Gonad versus intestine proteome in adult Caenorhabditis elegans [1-208 of 1044]

Gonads and intestines were dissected from adult wild-type Caenorhabditis elegans and analysed by label-free proteomics. The hermaphrodite gonad holds germ cells at every stage from mitosis to oocytes. The intestine is the main metabolic and secretory tissue and supplies yolk to the germline.

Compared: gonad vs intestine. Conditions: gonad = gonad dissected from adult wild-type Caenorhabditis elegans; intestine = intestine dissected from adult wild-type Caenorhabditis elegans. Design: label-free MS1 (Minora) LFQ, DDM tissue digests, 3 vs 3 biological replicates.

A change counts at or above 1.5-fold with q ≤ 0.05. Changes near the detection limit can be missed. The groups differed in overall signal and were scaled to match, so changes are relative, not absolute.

Of 1634 proteins compared, 380 were higher and 664 lower in “gonad” than in “intestine”.

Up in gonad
Nuclear Pore complex Protein (npp-21): 160-fold, 3/3 agree; CSD domain-containing protein (cey-3): 140-fold, 3/3 agree; EGF-like domain-containing protein (him-4): 120-fold, 3/3 agree; Argonaute protein wago-1 (wago-1): 91-fold, 3/3 agree; CSD domain-containing protein (cey-2): 78-fold, 3/3 agree; Calponin-homology (CH) domain-containing protein (fln-1): 67-fold, 3/3 agree; ATP-dependent RNA helicase glh-4 (glh-4): 64-fold, 3/3 agree; Piwi domain-containing protein (csr-1): 59-fold, 3/3 agree; Suppressor of PAr-Two defect (spat-2): 54-fold, 3/3 agree; RuvB-like 1 (ruvb-1): 48-fold, 3/3 agree; FoP_duplication domain-containing protein (aly-2): 47-fold, 3/3 agree; RNA helicase (ddx-27): 46-fold, 3/3 agree; CCR4-NOT transcription complex subunit let-711 (let-711): 44-fold, 3/3 agree; RNA Binding Motif protein homolog (rbm-34): 42-fold, 3/3 agree; ATP-dependent RNA helicase (C24H12.4): 41-fold, 3/3 agree; HEAT repeat-containing protein 1 homolog (toe-1): 40-fold, 3/3 agree; Cytotoxic granule-associated RNA binding protein tiar-1 (tiar-1): 34-fold, 3/3 agree; Nucleolar GTP-binding protein 2 (ngp-1): 32-fold, 3/3 agree; Acidic leucine-rich nuclear phosphoprotein 32-related protein 2 (T19H12.2): 29-fold, 3/3 agree; CP-type G domain-containing protein (C53H9.2): 29-fold, 3/3 agree.
ACINus (Mammalian Apoptotic Chromatin condensation Inducer in the Nucleus) homolog (acin-1): 27-fold, 3/3 agree; Nucleolar protein 9 (CELE_ZK792.5): 24-fold, 3/3 agree; FACT complex subunit spt-16 (spt-16): 22-fold, 3/3 agree; WW domain-containing protein (tcer-1): 21-fold, 3/3 agree; Probable arginine kinase ZC434.8 (ZC434.8): 21-fold, 3/3 agree; ATP-dependent RNA helicase glh-1 (glh-1): 21-fold, 3/3 agree; Probable rRNA-processing protein EBP2 homolog (C18A3.3): 20-fold, 3/3 agree; Polysaccharide biosynthesis domain-containing protein (CELE_Y54E5A.5): 20-fold, 3/3 agree; Ground-like domain-containing protein (grd-5): 20-fold, 2/2 agree; Glycine--tRNA ligase (gars-1): 19-fold, 3/3 agree; proline--tRNA ligase (pars-1): 19-fold, 3/3 agree; Eukaryotic translation initiation factor 4E-3 (ife-3): 19-fold, 3/3 agree; Ribosome production factor 2 homolog (Y54E10A.10): 19-fold, 3/3 agree; Ubiquitin carboxyl-terminal hydrolase 14 (usp-14): 18-fold, 3/3 agree; Putative rRNA methyltransferase (CELE_H06I04.3): 18-fold, 3/3 agree; U5 small nuclear ribonucleoprotein 200 kDa helicase (snrp-200): 18-fold, 3/3 agree; CPSF_A domain-containing protein (teg-4): 18-fold, 3/3 agree; CCHC-type domain-containing protein (CELE_F07E5.5): 18-fold, 3/3 agree; AAA_12 domain-containing protein (emb-4): 18-fold, 3/3 agree; ATP-dependent RNA helicase (CELE_F55F8.2): 18-fold, 3/3 agree.
Eukaryotic translation initiation factor 5A-1 (iff-1): 18-fold, 3/3 agree; Sas10 domain-containing protein (CELE_T01B7.5): 18-fold, 3/3 agree; Regulator of chromosome condensation (ran-3): 17-fold, 3/3 agree; AT hook Transcription Factor family (attf-2): 17-fold, 3/3 agree; Ribosome biogenesis protein NOP53 (Y39B6A.33): 17-fold, 3/3 agree; Uncharacterized protein C16C10.8 (C16C10.8): 17-fold, 3/3 agree; ATP-dependent RNA helicase cgh-1 (cgh-1): 17-fold, 3/3 agree; Uncharacterized protein byn-1 (byn-1): 17-fold, 3/3 agree; DNA-directed RNA polymerase II subunit RPB2 (rpb-2): 16-fold, 3/3 agree; Nuclear Pore complex Protein (npp-12): 16-fold, 3/3 agree; Moesin/ezrin/radixin homolog 1 (frm-1): 15-fold, 3/3 agree; Protein LSM14 homolog car-1 (car-1): 15-fold, 3/3 agree; Pumilio domain-containing protein 12 (puf-12): 15-fold, 3/3 agree; Methionine aminopeptidase 2 (map-2): 15-fold, 3/3 agree; ATP synthase F(0) complex subunit B1, mitochondrial (asb-1): 14-fold, 3/3 agree; Aspartate--tRNA ligase, cytoplasmic (dars-1): 14-fold, 3/3 agree; Probable ATP-dependent RNA helicase DDX55 homolog (ZK512.2): 14-fold, 3/3 agree; RNA helicase (vbh-1): 14-fold, 3/3 agree; phosphoglucomutase (alpha-D-glucose-1,6-bisphosphate-dependent) (CELE_R05F9.6): 14-fold, 3/3 agree; ATP-dependent RNA helicase glh-2 (glh-2): 14-fold, 3/3 agree.
Carrier domain-containing protein (fasn-1): 14-fold, 3/3 agree; Plant Late Embryo Abundant (LEA) related (lea-1): 14-fold, 3/3 agree; 60S ribosome subunit biogenesis protein NIP7 homolog (C43E11.9): 13-fold, 3/3 agree; PSP domain-containing protein (sftb-2): 13-fold, 3/3 agree; Ubiquitin carboxyl-terminal hydrolase (usp-5): 13-fold, 3/3 agree; Phosphoacetylglucosamine mutase (CELE_F21D5.1): 13-fold, 3/3 agree; Ribosome biogenesis protein BRX1 homolog (K12H4.3): 13-fold, 3/3 agree; Proliferating cell nuclear antigen (pcn-1): 13-fold, 3/3 agree; ABC transporter, class F (abcf-3): 13-fold, 3/3 agree.

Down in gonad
Apyrase apy-1 (apy-1): 470-fold, 3/3 agree; Alkyldihydroxyacetonephosphate synthase (ads-1): 330-fold, 2/2 agree; CYtochrome P450 family (cyp-35c1): 260-fold, 2/2 agree; Putative UDP-glucuronosyltransferase ugt-46 (ugt-46): 240-fold, 2/2 agree; COesterase domain-containing protein (cest-25): 220-fold, 2/2 agree; UDP-glucuronosyltransferase (ugt-62): 210-fold, 2/2 agree; MICOS complex subunit MIC60-1 (immt-1): 210-fold, 3/3 agree; Alanine--glyoxylate aminotransferase 2, mitochondrial (CELE_T09B4.8): 180-fold, 2/2 agree; Long chain fatty acid elongase 6 (elo-6): 160-fold, 3/3 agree; Serine palmitoyltransferase 1 (sptl-1): 160-fold, 3/3 agree; Uncharacterized oxidoreductase F53C11.3 (decr-1.1): 130-fold, 3/3 agree; Delta(12) fatty acid desaturase fat-2 (fat-2): 130-fold, 2/2 agree; Microsomal triglyceride transfer protein homolog (dsc-4): 110-fold, 2/2 agree; UDP-glucuronosyltransferase (ugt-22): 100-fold, 3/3 agree; Actin (act-5): 100-fold, 3/3 agree; Probable NADH dehydrogenase [ubiquinone] iron-sulfur protein 2, mitochondrial (gas-1): 100-fold, 2/2 agree; V-type proton ATPase subunit D (vha-14): 90-fold, 3/3 agree; Probable V-type proton ATPase subunit H 2 (vha-15): 79-fold, 3/3 agree; Ubiquinol-Cytochrome c oxidoReductase complex (ucr-2.1): 65-fold, 3/3 agree; CaDmium Responsive (cdr-4): 60-fold, 2/2 agree; Sphingosine-1-phosphate lyase (spl-1): 60-fold, 3/3 agree; Cytochrome b5 heme-binding domain-containing protein (cytb-5.1): 59-fold, 2/2 agree; 3-dehydrosphinganine reductase (CELE_Y37E11AM.3): 56-fold, 2/2 agree; Glycine cleavage system H protein (gcsh-1): 54-fold, 2/2 agree; Protein dhs-3 (dhs-3): 53-fold, 2/2 agree; Very-long-chain 3-oxooacyl-coA reductase let-767 (let-767): 49-fold, 3/3 agree.
DeHydrogenases, Short chain (dhs-9): 47-fold, 3/3 agree; ACaD (ACAD, acyl-CoA Dehydrogenase) Sequence homolog (acds-10): 47-fold, 2/2 agree; Hydroxyacid-oxoacid transhydrogenase, mitochondrial (hphd-1): 47-fold, 3/3 agree; Probable isocitrate dehydrogenase [NAD] subunit beta, mitochondrial (idhb-1): 47-fold, 2/2 agree; Peptidase A1 domain-containing protein (asp-14): 44-fold, 3/3 agree; Succinate--CoA ligase [ADP/GDP-forming] subunit alpha, mitochondrial (sucl-1): 44-fold, 3/3 agree; Folate-like transporter 2 (folt-2): 44-fold, 2/2 agree; Probable ATP synthase subunit g 2, mitochondrial (asg-2): 43-fold, 3/3 agree; C-type LECtin (clec-65): 43-fold, 2/2 agree; Nose resistant to fluoxetine protein 5 (nrf-5): 41-fold, 2/2 agree; Probable very-long-chain enoyl-CoA reductase art-1 (art-1): 39-fold, 3/3 agree; Probable 4-aminobutyrate aminotransferase, mitochondrial (gta-1): 39-fold, 3/3 agree; Peptidase_M16 domain-containing protein (ucr-2.2): 38-fold, 3/3 agree; V-type proton ATPase subunit B 1 (vha-12): 38-fold, 3/3 agree; NADH-cytochrome b5 reductase (hpo-19): 38-fold, 3/3 agree; Probable V-type proton ATPase subunit G (vha-10): 36-fold, 3/3 agree; Deoxyribonuclease-2 (nuc-1): 36-fold, 3/3 agree; Anion exchange protein (abts-1): 36-fold, 2/2 agree; V-type proton ATPase subunit E (vha-8): 34-fold, 3/3 agree; SCP2 domain-containing protein (dhs-28): 34-fold, 3/3 agree; Translocon-associated protein subunit beta (trap-2): 34-fold, 3/3 agree; V-type proton ATPase catalytic subunit A (vha-13): 34-fold, 3/3 agree; Glycine cleavage system P protein (gldc-1): 33-fold, 3/3 agree; Probable sodium/potassium-transporting ATPase subunit beta-3 (nkb-3): 33-fold, 2/2 agree; NADPH--cytochrome P450 reductase (emb-8): 33-fold, 3/3 agree; Neuronal calcium sensor 2 (ncs-2): 33-fold, 2/2 agree.
Surfeit locus protein 4 homolog (sft-4): 32-fold, 3/3 agree; Lysozyme-like protein 1 (lys-1): 32-fold, 3/3 agree; Peptidase A1 domain-containing protein (asp-13): 32-fold, 3/3 agree; Acyl CoA DeHydrogenase (acdh-1): 31-fold, 3/3 agree; L-type lectin-like domain-containing protein (ile-2): 30-fold, 3/3 agree; V-type proton ATPase subunit (vha-16): 30-fold, 3/3 agree; CUB domain-containing protein (CELE_R10H10.3): 28-fold, 3/3 agree; Large ribosomal subunit protein uL5B (rpl-11.2): 28-fold, 2/2 agree; E3 UFM1-protein ligase 1 homolog (ufl-1): 28-fold, 3/3 agree; Transket_pyr domain-containing protein (bckd-1b): 28-fold, 3/3 agree; Lipoamide acyltransferase component of branched-chain alpha-keto acid dehydrogenase complex, mitochondrial (dbt-1): 28-fold, 3/3 agree; Non-specific lipid-transfer protein-like 1 (nlt-1): 28-fold, 3/3 agree; Progestin and adipoQ receptor-like protein 1 (paqr-1): 27-fold, 3/3 agree; V-type proton ATPase subunit C (vha-11): 27-fold, 3/3 agree; Glutathione S-transferase kappa 1 (gstk-1): 26-fold, 2/2 agree; HotDog ACOT-type domain-containing protein (CELE_T07D3.9): 26-fold, 2/2 agree; Alpha-mannosidase (aman-1): 26-fold, 3/3 agree.

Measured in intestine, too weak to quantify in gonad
G domain-containing protein (C18B2.5): 3/3 replicates; C-type LECtin (CELE_F28B4.3): 3/3 replicates; NEPrilysin metallopeptidase family (nep-22): 3/3 replicates; ZM domain-containing protein (hpo-34): 3/3 replicates; Putative phospholipase B-like 2 (F09B12.3): 3/3 replicates; Carboxypeptidase (CELE_Y16B4A.2): 3/3 replicates; VWFA domain-containing protein (CELE_T19D12.4): 3/3 replicates; Long-chain-fatty-acid--CoA ligase (acs-5): 3/3 replicates; C-type LECtin (CELE_T25C12.3): 3/3 replicates; Intermediate filament protein ifc-2 (ifc-2): 3/3 replicates; Putative phospholipase B-like 3 (Y54F10AM.8): 3/3 replicates; EGF-like domain-containing protein (C05D12.3): 3/3 replicates; Lysosome-Related Organelle protein (CELE_W05H9.1): 3/3 replicates; Putative aminopeptidase-2 (T16G12.1): 3/3 replicates; CUB_2 domain-containing protein (CELE_ZK6.11): 3/3 replicates; Secreted protein (CELE_F59B1.2): 3/3 replicates; CYtochrome P450 family (cyp-25a2): 3/3 replicates; Probable delta-1-pyrroline-5-carboxylate synthase (alh-13): 3/3 replicates; ABC-type antigen peptide transporter (haf-9): 3/3 replicates; VWFA domain-containing protein (CELE_R193.2): 3/3 replicates; Fatty acyl-CoA reductase (fard-1): 3/3 replicates.
SH3 domain-containing protein (eps-8): 3/3 replicates; Prolyl Carboxy Peptidase like (pcp-3): 3/3 replicates; UDP-glucuronosyltransferase (ugt-23): 3/3 replicates; Long chain fatty acid elongase 5 (elo-5): 3/3 replicates; Delta(9)-fatty-acid desaturase fat-6 (fat-6): 3/3 replicates; UDP-glucuronosyltransferase (ugt-26): 3/3 replicates; p-GlycoProtein related (pgp-2): 3/3 replicates; Putative serine protease F56F10.1 (F56F10.1): 3/3 replicates; EGF-like domain-containing protein (C49C3.4): 3/3 replicates; Peroxisomal Membrane Protein related (pmp-1): 3/3 replicates; CUB_2 domain-containing protein (CELE_K08D8.6): 3/3 replicates; Intermediate filament protein ifp-1 (ifp-1): 3/3 replicates; Putative serine protease pcp-1 (pcp-1): 3/3 replicates; FAD-binding PCMH-type domain-containing protein (CELE_Y7A5A.1): 3/3 replicates; cathepsin X (cpz-2): 3/3 replicates; Multidrug resistance-associated protein 5 (mrp-5): 3/3 replicates; BTB domain-containing protein (CELE_F46G10.1): 3/3 replicates; Neuropeptide-like peptides nlp-40 (nlp-40): 3/3 replicates; EGF-like domain-containing protein (CELE_R09H10.5): 3/3 replicates; Putative carbonic anhydrase 3 (cah-3): 3/3 replicates; SH3 domain-containing protein (CELE_F49E2.2): 3/3 replicates.
Serine protease K12H4.7 (C26B9.5): 3/3 replicates; Delta(5) fatty acid desaturase fat-4 (fat-4): 3/3 replicates; p-GlycoProtein related (pgp-6): 3/3 replicates; Pept_C1 domain-containing protein (CELE_R07E3.1): 3/3 replicates; ABC-type antigen peptide transporter (haf-4): 3/3 replicates; EGF-like domain-containing protein (CELE_R08E3.1): 3/3 replicates; Dehydrogenase/reductase SDR family member 4 (dhrs-4): 3/3 replicates; Plastocyanin-like domain-containing protein (CELE_F21D5.3): 3/3 replicates; Conserved domain protein (C18E9.5): 3/3 replicates; CaDmium Responsive (cdr-6): 3/3 replicates; CYtochrome P450 family (cyp-35a2): 3/3 replicates; Putative carbonic anhydrase 5 (cah-5): 3/3 replicates; CUB_2 domain-containing protein (C29F3.7): 3/3 replicates; Fatty Acid CoA Synthetase family (acs-22): 3/3 replicates; InTestinal NeureXin-like (itx-1): 3/3 replicates; LYSozyme (lys-8): 3/3 replicates; Serine palmitoyltransferase 2 (sptl-2): 3/3 replicates; J domain-containing protein (dnj-7): 3/3 replicates; Uncharacterized protein C03F11.3 (C03F11.3): 3/3 replicates; BAAT/acyl-CoA thioester hydrolase protein (C31H5.6): 3/3 replicates; SSD domain-containing protein (ptr-24): 3/3 replicates.
glucuronosyltransferase (ugt-1): 3/3 replicates; pyrroline-5-carboxylate reductase (pycr-1): 3/3 replicates; Innexin (inx-15): 3/3 replicates; Intermediate Filament Organize (ifo-1): 3/3 replicates; Acyl-coenzyme A oxidase acox-1.2 (acox-1.2): 3/3 replicates; Delta(6)-fatty-acid desaturase fat-3 (fat-3): 3/3 replicates; Serine palmitoyltransferase 3 (sptl-3): 3/3 replicates.

Proteins higher in the gonad are typical of the germline: P-granule helicases glh-1 and glh-4, the Argonautes csr-1 and wago-1, the Y-box proteins cey-2 and cey-3, and many nucleolar ribosome-biogenesis factors. Proteins higher in the intestine include UDP-glucuronosyltransferases, a cytochrome P450, fatty-acid and sphingolipid enzymes (fat-2, elo-6, let-767, sptl-1), intestinal actin act-5 and V-ATPase subunits. Gut-granule proteins such as a lysosome-related organelle protein were detected only in the intestine. Dissected tissues can carry some material from neighbouring organs.